PE 25:0_18:1

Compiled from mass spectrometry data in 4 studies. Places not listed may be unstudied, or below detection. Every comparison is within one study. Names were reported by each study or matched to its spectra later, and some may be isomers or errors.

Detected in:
  whole body (Haemonchus contortus) [1 study]
  A549 cells (Homo sapiens) [1 study]
  A549 cells (Homo sapiens with Rickettsia parkeri) [1 study]
  MIA PaCa-2 cells (Homo sapiens) [1 study]
  RCC4 cells (Homo sapiens) [1 study]